Uncharacterized protein (ACADSB) in Gallus gallus [A0A1D5P9K6]

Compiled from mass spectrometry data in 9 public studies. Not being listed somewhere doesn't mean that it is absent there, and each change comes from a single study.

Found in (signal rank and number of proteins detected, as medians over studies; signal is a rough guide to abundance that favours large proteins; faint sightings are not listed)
* liver: no. 1000 of 3300 (2 studies, 760 to 1300)
* chondrogenic micromass culture: no. 1600 of 5900 (1 study)
* DT40 cells: no. 2200 of 5100 (2 studies, 1900 to 2400)
* bursa of Fabricius (Gallus gallus with Reticuloendotheliosis virus): no. 3000 of 5600 (1 study)
* brain: no. 3200 of 6300 (1 study)
* midbrain: no. 3100 of 5800 (1 study)

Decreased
* chondrogenic micromass cultures from chicken embryonic limb bud chondroprogenitor cells; day 15 vs day 1 of chondrogenic culture: 2.2x (n=3)

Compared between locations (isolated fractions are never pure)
* Gallus gallus embryo cells; migrasomes (trypsin) vs cell body: 3.9x higher (n=2)